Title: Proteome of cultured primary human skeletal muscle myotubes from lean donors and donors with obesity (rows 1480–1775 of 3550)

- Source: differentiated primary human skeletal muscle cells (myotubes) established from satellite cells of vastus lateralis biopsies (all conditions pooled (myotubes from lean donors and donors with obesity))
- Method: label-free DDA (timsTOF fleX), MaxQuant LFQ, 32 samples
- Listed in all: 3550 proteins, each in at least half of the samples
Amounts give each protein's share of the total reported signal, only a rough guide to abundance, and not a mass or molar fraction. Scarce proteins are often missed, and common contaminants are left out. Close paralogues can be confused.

gene,name,share (ppm),seen_in
PCNA,Proliferating cell nuclear antigen,120,32/32
GET3,ATPase GET3,120,32/32
IDH3A,"Isocitrate dehydrogenase [NAD] subunit alpha, mitochondrial",120,32/32
TTC1,Tetratricopeptide repeat protein 1,110,32/32
CEP164,Centrosomal protein of 164 kDa,110,30/32
NUCB1,Nucleobindin-1,110,32/32
ITGB5,Integrin beta-5,110,32/32
BZW2,eIF5-mimic protein 1,110,32/32
DPY30,Protein dpy-30 homolog,110,32/32
KANK2,KN motif and ankyrin repeat domain-containing protein 2,110,32/32
VPS13C,Intermembrane lipid transfer protein VPS13C,110,32/32
PREB,Guanine nucleotide-exchange factor SEC12,110,32/32
PBDC1,Protein PBDC1,110,32/32
PRKCA,Protein kinase C alpha type,110,32/32
PYCARD,Apoptosis-associated speck-like protein containing a CARD,110,32/32
MBNL1/MBNL2,Muscleblind-like protein 1,110,32/32
VAPB,Vesicle-associated membrane protein-associated protein B/C,110,32/32
UBE2M,NEDD8-conjugating enzyme Ubc12,110,32/32
SQSTM1,Sequestosome-1,110,32/32
VPS35L,VPS35 endosomal protein-sorting factor-like,110,32/32
ACSL1,Long-chain-fatty-acid--CoA ligase 1,110,32/32
GSPT1,Eukaryotic peptide chain release factor GTP-binding subunit ERF3A,110,32/32
TNS1,Tensin-1,110,32/32
ATP6V0A1,V-type proton ATPase 116 kDa subunit a 1,110,32/32
MYH7,Myosin-7,110,32/32
TMEM119,Transmembrane protein 119,110,32/32
CUL3,Cullin-3,110,32/32
PLXNB2,Plexin-B2,110,32/32
DUSP3,Dual specificity protein phosphatase 3,110,32/32
NDUFA2,NADH dehydrogenase [ubiquinone] 1 alpha subcomplex subunit 2,110,32/32
BZW1,eIF5-mimic protein 2,110,32/32
EIF3J,Eukaryotic translation initiation factor 3 subunit J,110,32/32
EIF4G2,Eukaryotic translation initiation factor 4 gamma 2,110,32/32
GPX4,Phospholipid hydroperoxide glutathione peroxidase GPX4,110,32/32
RCC1,Regulator of chromosome condensation,110,32/32
TRIP10,Cdc42-interacting protein 4,110,32/32
SRSF6,Serine/arginine-rich splicing factor 6,110,32/32
MESD,LRP chaperone MESD,110,32/32
HINT2,Adenosine 5'-monophosphoramidase HINT2,110,32/32
APOL2,Apolipoprotein L2,110,31/32
AIDA,"Axin interactor, dorsalization-associated protein",110,32/32
NDUFA9,"NADH dehydrogenase [ubiquinone] 1 alpha subcomplex subunit 9, mitochondrial",110,32/32
ALDH1L1,Cytosolic 10-formyltetrahydrofolate dehydrogenase,110,26/32
PDGFRB,Platelet-derived growth factor receptor beta,110,32/32
ZC3HAV1,Zinc finger CCCH-type antiviral protein 1,110,32/32
SLFN5,Schlafen family member 5,110,32/32
PTPA,Serine/threonine-protein phosphatase 2A activator,110,32/32
FXR1,RNA-binding protein FXR1,110,32/32
PPP3CA,Protein phosphatase 3 catalytic subunit alpha,110,32/32
DNAJB1,DnaJ homolog subfamily B member 1,110,32/32
HNMT,Histamine N-methyltransferase,110,31/32
CACNA2D1,Voltage-dependent calcium channel subunit alpha-2/delta-1,110,32/32
GUK1,Guanylate kinase,110,32/32
WASHC5,WASH complex subunit 5,110,32/32
SPTLC1,Serine palmitoyltransferase 1,110,32/32
PABPC4,Polyadenylate-binding protein 4,110,32/32
SCAMP4,Secretory carrier-associated membrane protein 4,110,31/32
ILVBL,2-hydroxyacyl-CoA lyase 2,110,32/32
RAI14,Ankycorbin,110,32/32
CD36,Platelet glycoprotein 4,110,32/32
UBE2K,Ubiquitin-conjugating enzyme E2 K,110,32/32
CTHRC1,Collagen triple helix repeat-containing protein 1,110,32/32
CMAS,N-acylneuraminate cytidylyltransferase,110,32/32
CYRIB,CYFIP-related Rac1 interactor B,110,32/32
DNAJA2,DnaJ homolog subfamily A member 2,110,32/32
TSN,Translin,110,32/32
C11orf68,UPF0696 protein C11orf68,110,32/32
BAG3,BAG family molecular chaperone regulator 3,110,32/32
CUL4B,Cullin-4B,110,32/32
MYL1,"Myosin light chain 1/3, skeletal muscle isoform",110,30/32
XPO7,Exportin-7,110,32/32
IDH3B,"Isocitrate dehydrogenase [NAD] subunit beta, mitochondrial",110,32/32
ABCF1,ATP-binding cassette sub-family F member 1,110,32/32
PITPNB,Phosphatidylinositol transfer protein beta isoform,110,32/32
SEPTIN8,Septin-8,110,32/32
TMCO1,Calcium load-activated calcium channel,110,31/32
EPS8,Epidermal growth factor receptor kinase substrate 8,110,32/32
DSP,Desmoplakin,110,30/32
FKBP4,Peptidyl-prolyl cis-trans isomerase FKBP4,110,32/32
SNTB2,Beta-2-syntrophin,110,32/32
AGTRAP,Type-1 angiotensin II receptor-associated protein,110,16/32
PMPCB,Mitochondrial-processing peptidase subunit beta,110,32/32
EIF4A3,Eukaryotic initiation factor 4A-III,110,32/32
CSNK2A3/CSNK2A1,Casein kinase II subunit alpha 3,110,32/32
AGK,"Acylglycerol kinase, mitochondrial",110,32/32
GAR1,H/ACA ribonucleoprotein complex subunit 1,110,32/32
OPTN,Optineurin,110,32/32
PSMD9,26S proteasome non-ATPase regulatory subunit 9,110,32/32
FAM120A,Constitutive coactivator of PPAR-gamma-like protein 1,110,32/32
GMPR2,GMP reductase 2,110,32/32
ALYREF,THO complex subunit 4,110,32/32
MARCHF5,E3 ubiquitin-protein ligase MARCHF5,110,32/32
ENOPH1,Enolase-phosphatase E1,110,32/32
DERL1,Derlin-1,110,32/32
SLC3A2,Amino acid transporter heavy chain SLC3A2,110,32/32
PURA,Transcriptional activator protein Pur-alpha,110,32/32
TLN2,Talin-2,100,32/32
LMNB1,Lamin-B1,100,32/32
NUP98,Nuclear pore complex protein Nup98-Nup96,100,32/32
ACADM,"Medium-chain specific acyl-CoA dehydrogenase, mitochondrial",100,32/32
MTX2,Metaxin-2,100,32/32
ADAM10,Disintegrin and metalloproteinase domain-containing protein 10,100,32/32
SRC,Proto-oncogene tyrosine-protein kinase Src,100,32/32
IDI1,Isopentenyl-diphosphate Delta-isomerase 1,100,32/32
SGTA,Small glutamine-rich tetratricopeptide repeat-containing protein alpha,100,32/32
EMC1,ER membrane protein complex subunit 1,100,32/32
ACYP1,Acylphosphatase-1,100,32/32
CLPTM1L,Lipid scramblase CLPTM1L,100,32/32
PFKM,"ATP-dependent 6-phosphofructokinase, muscle type",100,32/32
SPART,Spartin,100,32/32
ICAM1,Intercellular adhesion molecule 1,100,32/32
IKBKG,NF-kappa-B essential modulator,100,32/32
RAP1GDS1,Rap1 GTPase-GDP dissociation stimulator 1,100,32/32
EZR,Ezrin,100,32/32
MRPL11,Large ribosomal subunit protein uL11m,100,31/32
POFUT2,GDP-fucose protein O-fucosyltransferase 2,100,32/32
MRPL4,Large ribosomal subunit protein uL4m,100,32/32
PLEKHO2,Pleckstrin homology domain-containing family O member 2,100,32/32
SRPRA,Signal recognition particle receptor subunit alpha,100,32/32
COX6C,Cytochrome c oxidase subunit 6C,100,32/32
SPCS2,Signal peptidase complex subunit 2,100,32/32
CTNNA2,Catenin alpha-2,100,24/32
RDH11,Retinol dehydrogenase 11,100,32/32
UBA3,NEDD8-activating enzyme E1 catalytic subunit,100,32/32
SPR,Sepiapterin reductase,100,32/32
FAH,Fumarylacetoacetase,100,32/32
DHX15,ATP-dependent RNA helicase DHX15,100,32/32
CRABP2,Cellular retinoic acid-binding protein 2,100,32/32
CTNND1,Catenin delta-1,100,32/32
EGFR,Epidermal growth factor receptor,100,32/32
GMPS,GMP synthase [glutamine-hydrolyzing],100,32/32
NUDC,Nuclear migration protein nudC,100,32/32
DLG1,Disks large homolog 1,100,32/32
CISD2,CDGSH iron-sulfur domain-containing protein 2,100,32/32
MRC2,C-type mannose receptor 2,100,32/32
EFHD2,EF-hand domain-containing protein D2,100,32/32
TTLL12,Tubulin--tyrosine ligase-like protein 12,100,32/32
KYAT3,Kynurenine--oxoglutarate transaminase 3,100,32/32
MYO5A,Unconventional myosin-Va,100,32/32
CKAP5,Cytoskeleton-associated protein 5,100,32/32
KPNA1,Importin subunit alpha-5,100,32/32
PPP1R14B,Protein phosphatase 1 regulatory subunit 14B,100,32/32
TXLNA,Alpha-taxilin,100,32/32
SEC63,Translocation protein SEC63 homolog,100,32/32
RBM8A,RNA-binding protein 8A,100,21/32
LSM3,U6 snRNA-associated Sm-like protein LSm3,100,32/32
DENR,Density-regulated protein,100,29/32
IDE,Insulin-degrading enzyme,100,32/32
PIN1,Peptidyl-prolyl cis-trans isomerase NIMA-interacting 1,100,32/32
ARL3,ADP-ribosylation factor-like protein 3,99,32/32
TRA2A,Transformer-2 protein homolog alpha,99,32/32
SRP68,Signal recognition particle subunit SRP68,99,32/32
GM2A,Ganglioside GM2 activator,99,32/32
UQCRB,Cytochrome b-c1 complex subunit 7,99,28/32
SUMO1/SUMO1P1,Small ubiquitin-related modifier 1,99,31/32
RAB1B,Ras-related protein Rab-1B,99,32/32
TMTC3,Protein O-mannosyl-transferase TMTC3,99,32/32
MAOA,Amine oxidase [flavin-containing] A,99,32/32
TARDBP,TAR DNA-binding protein 43,99,32/32
NECAP2,Adaptin ear-binding coat-associated protein 2,99,32/32
PLSCR3,Phospholipid scramblase 3,98,32/32
IGFBP4,Insulin-like growth factor-binding protein 4,98,32/32
TOLLIP,Toll-interacting protein,98,32/32
STAT6,Signal transducer and activator of transcription 6,98,32/32
Q6ZSR9,Uncharacterized protein FLJ45252,98,32/32
NHP2,H/ACA ribonucleoprotein complex subunit 2,98,32/32
TOMM40,Mitochondrial import receptor subunit TOM40 homolog,98,32/32
PCDHGB6/PCDHGB4/PCDHGA7/…,Protocadherin gamma-B6,98,21/32
PTPN11,Tyrosine-protein phosphatase non-receptor type 11,98,32/32
SEC61G,Protein transport protein Sec61 subunit gamma,97,30/32
FUBP1,Far upstream element-binding protein 1,97,32/32
GALK1,Galactokinase,97,32/32
BCAT2,"Branched-chain-amino-acid aminotransferase, mitochondrial",97,32/32
MRPL1,Large ribosomal subunit protein uL1m,97,32/32
COPS6,COP9 signalosome complex subunit 6,97,32/32
EIF1AX,"Eukaryotic translation initiation factor 1A, X-chromosomal",97,32/32
SSRP1,FACT complex subunit SSRP1,97,32/32
MRPL10,Large ribosomal subunit protein uL10m,97,30/32
PPP1R12C,Protein phosphatase 1 regulatory subunit 12C,97,32/32
MAK16,Protein MAK16 homolog,96,32/32
CCZ1/CCZ1B,Vacuolar fusion protein CCZ1 homolog,96,31/32
UBQLN2,Ubiquilin-2,96,32/32
GSDME,Gasdermin-E,96,32/32
MICOS13,MICOS complex subunit MIC13,96,32/32
CHP1,Calcineurin B homologous protein 1,96,32/32
SUB1,Activated RNA polymerase II transcriptional coactivator p15,96,32/32
STX5,Syntaxin-5,96,32/32
NMT1,Glycylpeptide N-tetradecanoyltransferase 1,96,32/32
UBE2I,SUMO-conjugating enzyme UBC9,96,32/32
FAHD2A/FAHD2B,"Oxaloacetate tautomerase FAHD2A, mitochondrial",96,32/32
NRBP1,Nuclear receptor-binding protein,95,32/32
SCAMP1,Secretory carrier-associated membrane protein 1,95,32/32
SRRM2,Serine/arginine repetitive matrix protein 2,95,32/32
HBS1L,HBS1-like protein,95,32/32
CDC42BPB,Serine/threonine-protein kinase MRCK beta,95,32/32
HDHD2,Haloacid dehalogenase-like hydrolase domain-containing protein 2,95,32/32
CLPTM1,Putative lipid scramblase CLPTM1,95,32/32
EPS8L2,Epidermal growth factor receptor kinase substrate 8-like protein 2,95,32/32
SCYL1,N-terminal kinase-like protein,95,32/32
NAGLU,Alpha-N-acetylglucosaminidase,95,32/32
PMPCA,Mitochondrial-processing peptidase subunit alpha,95,32/32
USP9X,Ubiquitin carboxyl-terminal hydrolase 9X,95,32/32
CASP3,Caspase-3,95,32/32
ENAH,Protein enabled homolog,95,32/32
ALG5,Dolichyl-phosphate beta-glucosyltransferase,95,32/32
PIGS,GPI-anchor transamidase component PIGS,95,32/32
NSDHL,"Sterol-4-alpha-carboxylate 3-dehydrogenase, decarboxylating",94,32/32
EXOC3,Exocyst complex component 3,94,32/32
NDUFA5,NADH dehydrogenase [ubiquinone] 1 alpha subcomplex subunit 5,94,32/32
UBE2H,Ubiquitin-conjugating enzyme E2 H,94,27/32
SH3GLB1,Endophilin-B1,94,32/32
CNBP,CCHC-type zinc finger nucleic acid binding protein,94,32/32
EBNA1BP2,Probable rRNA-processing protein EBP2,94,32/32
PPP1R12A,Protein phosphatase 1 regulatory subunit 12A,93,32/32
NDUFV2,"NADH dehydrogenase [ubiquinone] flavoprotein 2, mitochondrial",93,32/32
TMEM165,Putative divalent cation/proton antiporter TMEM165,93,32/32
PAIP1,Polyadenylate-binding protein-interacting protein 1,93,32/32
TGFBR2,TGF-beta receptor type-2,93,32/32
LACTB,"Serine beta-lactamase-like protein LACTB, mitochondrial",93,32/32
PFDN6,Prefoldin subunit 6,93,32/32
SEPTIN10,Septin-10,93,32/32
EIF5B,Eukaryotic translation initiation factor 5B,93,32/32
METAP1,Methionine aminopeptidase 1,93,32/32
MEST,Mesoderm-specific transcript homolog protein,92,32/32
SRSF11,Serine/arginine-rich splicing factor 11,92,32/32
SHC1,SHC-transforming protein 1,92,32/32
EFEMP1,EGF-containing fibulin-like extracellular matrix protein 1,92,32/32
NDUFS2,"NADH dehydrogenase [ubiquinone] iron-sulfur protein 2, mitochondrial",92,32/32
COA6,Cytochrome c oxidase assembly factor 6 homolog,92,32/32
SNRPE,Small nuclear ribonucleoprotein E,92,31/32
SEL1L,Protein sel-1 homolog 1,92,32/32
GLA,Alpha-galactosidase A,92,32/32
CRYBG1,Beta/gamma crystallin domain-containing protein 1,92,32/32
EDC4,Enhancer of mRNA-decapping protein 4,92,32/32
AGL,Glycogen debranching enzyme,92,32/32
MRGPRF,Mas-related G-protein coupled receptor member F,92,32/32
PLCB3,"1-phosphatidylinositol 4,5-bisphosphate phosphodiesterase beta-3",92,32/32
EMC2,ER membrane protein complex subunit 2,91,31/32
GBF1,Golgi-specific brefeldin A-resistance guanine nucleotide exchange factor 1,91,32/32
RETREG3,Reticulophagy regulator 3,91,31/32
ZMPSTE24,CAAX prenyl protease 1 homolog,91,32/32
NCEH1,Neutral cholesterol ester hydrolase 1,91,32/32
MAGT1,Dolichyl-diphosphooligosaccharide--protein glycosyltransferase subunit MAGT1,91,32/32
ECI1,"Enoyl-CoA delta isomerase 1, mitochondrial",91,32/32
AGPS,"Alkyldihydroxyacetonephosphate synthase, peroxisomal",91,32/32
PANK4,4'-phosphopantetheine phosphatase,90,32/32
SUGT1,Protein SGT1 homolog,90,32/32
ATXN10,Ataxin-10,90,32/32
CTPS1,CTP synthase 1,90,32/32
PTPN1,Tyrosine-protein phosphatase non-receptor type 1,90,32/32
MAVS,Mitochondrial antiviral-signaling protein,90,32/32
LSS,Lanosterol synthase,90,32/32
MPRIP,Myosin phosphatase Rho-interacting protein,90,32/32
ASL,Argininosuccinate lyase,89,32/32
MTX1,Metaxin-1,89,32/32
SVIL,Supervillin,89,32/32
TBCB,Tubulin-folding cofactor B,89,32/32
GNPDA2,Glucosamine-6-phosphate deaminase 2,89,32/32
NQO2,Ribosyldihydronicotinamide dehydrogenase [quinone],89,32/32
UBAP2L,Ubiquitin-associated protein 2-like,89,32/32
RPS15,Small ribosomal subunit protein uS19,88,32/32
RECK,Reversion-inducing cysteine-rich protein with Kazal motifs,88,32/32
TBK1,Serine/threonine-protein kinase TBK1,88,32/32
MRPL38,Large ribosomal subunit protein mL38,88,32/32
LAMB2,Laminin subunit beta-2,88,32/32
RAB21,Ras-related protein Rab-21,87,32/32
VBP1,Prefoldin subunit 3,87,32/32
CTNNB1,Catenin beta-1,87,32/32
SORBS2,Sorbin and SH3 domain-containing protein 2,87,32/32
RPA2,Replication protein A 32 kDa subunit,87,31/32
GPS1,COP9 signalosome complex subunit 1,87,32/32
NRAS,GTPase NRas,87,32/32
MRPS17,Small ribosomal subunit protein uS17m,87,32/32
PPM1F,Protein phosphatase 1F,87,32/32
GLMP,Glycosylated lysosomal membrane protein,87,31/32
NIT1,Deaminated glutathione amidase,87,32/32
ALDH4A1,"Delta-1-pyrroline-5-carboxylate dehydrogenase, mitochondrial",87,32/32
EMC3,ER membrane protein complex subunit 3,87,32/32
SNTB1,Beta-1-syntrophin,87,32/32
ARFGAP2,ADP-ribosylation factor GTPase-activating protein 2,87,31/32
LANCL1,Glutathione S-transferase LANCL1,87,32/32
PARP1,Poly [ADP-ribose] polymerase 1,87,32/32
ALPL,"Alkaline phosphatase, tissue-nonspecific isozyme",87,32/32
CHMP5,Charged multivesicular body protein 5,86,29/32
NUP155,Nuclear pore complex protein Nup155,86,32/32
TP53RK,EKC/KEOPS complex subunit TP53RK,86,31/32
CPSF6,Cleavage and polyadenylation specificity factor subunit 6,86,32/32
SF3A1,Splicing factor 3A subunit 1,86,32/32
LARP1,La-related protein 1,86,32/32
PSMG1,Proteasome assembly chaperone 1,86,32/32
ECHDC1,Ethylmalonyl-CoA decarboxylase,86,32/32
RBM39,RNA-binding protein 39,86,32/32
ASNS,Asparagine synthetase [glutamine-hydrolyzing],86,32/32
RND3,Rho-related GTP-binding protein RhoE,86,32/32
PITPNA,Phosphatidylinositol transfer protein alpha isoform,86,32/32
EIF1,Eukaryotic translation initiation factor 1,85,32/32